Mus musculus Ctrb1 Chymotrypsinogen B [Q9CR35]

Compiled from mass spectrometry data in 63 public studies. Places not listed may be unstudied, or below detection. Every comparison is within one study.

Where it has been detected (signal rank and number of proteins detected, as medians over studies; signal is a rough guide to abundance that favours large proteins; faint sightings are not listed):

• pancreas [#7 of 1800 (6 studies, 3 to 26)]
• feces (microbial community with Mus musculus) [#77 of 680 (3 studies, 40 to 140)]
• feces [#78 of 560 (2 studies, 38 to 120)]
• intestine [#260 of 6000 (4 studies, 23 to 640)]
• pancreatic epithelial cells [#260 of 5400 (1 study)]
• jejunum [#270 of 5400 (3 studies, 46 to 1400)]
• pancreatic islets [#430 of 5900 (5 studies, 86 to 1900)]
• efferent mesenteric lymph [#130 of 350 (1 study)]
• afferent mesenteric lymph [#150 of 330 (1 study)]
• stomach [#770 of 7700 (3 studies, 80 to 4300)]
• feces (Mus musculus with microbial community) [#120 of 170 (1 study)]
• urine [#360 of 1300 (2 studies, 130 to 600)]
• ascites [#390 of 1500 (2 studies, 330 to 440)]
• blood serum [#340 of 950 (2 studies, 260 to 410)]
• cecal contents (microbial community with Mus musculus) [#560 of 1800 (1 study)]
• blood plasma [#440 of 900 (8 studies, middle half 370 to 590)]
• cecum [#1300 of 4200 (1 study)]
• small intestine [#1600 of 6000 (2 studies, 440 to 2700)]
• fetal liver HSPCs [#1400 of 3800 (1 study)]
• colon [#1200 of 2500 (3 studies, 780 to 1500)]
• spleen [#2300 of 6800 (6 studies, 1100 to 3900)]
• primary myoblasts [#2200 of 6000 (1 study)]
• skeletal muscle [#2900 of 4600 (1 study)]
• gastric epithelial cells [#2900 of 4400 (1 study)]
• kidney [#3800 of 6800 (1 study)]
• CD8+ T cells [#4000 of 6500 (1 study)]
• visceral adipose tissue [#5500 of 8700 (1 study)]
• mammary xenograft tumor (Homo sapiens with Mus musculus) [#5300 of 8100 (1 study)]
• subcutaneous adipose tissue [#5900 of 8700 (1 study)]

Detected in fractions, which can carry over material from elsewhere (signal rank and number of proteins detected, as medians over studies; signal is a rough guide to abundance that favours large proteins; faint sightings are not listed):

• pancreas, soluble fraction [#2 of 4000 (1 study)]
• feces, extracellular proteins (Mus musculus with microbial community) [#5 of 370 (1 study)]
• pancreas, peptide fraction (molecular weight cut-off filtrate) [#76 of 510 (1 study)]
• heart, decellularized extracellular matrix [#190 of 2600 (1 study)]
• pancreas, extracellular matrix-enriched fraction [#170 of 1200 (1 study)]
• liver, membranes [#670 of 3500 (1 study)]

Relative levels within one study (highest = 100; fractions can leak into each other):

• liver 100, kidney 8, brain 8
• small intestine 100, stomach 41, spleen 39, gonadal adipose tissue 19, down to large intestine 11

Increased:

• 5 days after Trypanosoma brucei brucei infection vs before infection, in haptoglobin-knockout mice [blood plasma of haptoglobin-knockout mice]: 7.6-fold (n=4)
• 12 days after Trypanosoma brucei brucei infection vs before infection, in control Black mice [blood plasma of C57BL/6 (Black) mice]: 5.6-fold (n=3)
• 12 days after Trypanosoma brucei brucei infection vs before infection, in haptoglobin-knockout mice [blood plasma of haptoglobin-knockout mice]: 18-fold (n=3)
• pexidartinib (PLX3397) microglia depletion vs untreated control [cerebrospinal fluid of 3-month-old C57BL/6J mice]: 2.4-fold (n=9)
• 2'-fucosyllactose supplementation vs none, both on a high-fat diet [faeces of mice]: 2.4-fold (n=9)
• cerulein-induced acute pancreatitis vs sham [pancreas of mice]: 1.7-fold (n=6)
• proximal tubule megalin deletion vs Cre-negative control, before cardiac arrest and CPR [24 h urine collections from adult LRP2(fl/fl);apoE-Cre mice]: 16-fold (n=2)

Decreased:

• high-fat diet vs control diet [faeces of mice]: 2.3-fold (n=9)
• wild-type Citrobacter rodentium infection vs uninfected [intestinal epithelial cells isolated from the colon of mice]: 1.9-fold (n=2)

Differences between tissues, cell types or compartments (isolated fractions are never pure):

• kidney vs liver, ZT10 [Mus musculus nuclear extract]: quantified only in Liver ZT10 (n=3)
• lung vs liver, ZT7 [Mus musculus nuclear extract]: quantified only in Liver ZT7 (n=3)
• lung vs liver, ZT10 [Mus musculus nuclear extract]: quantified only in Liver ZT10 (n=3)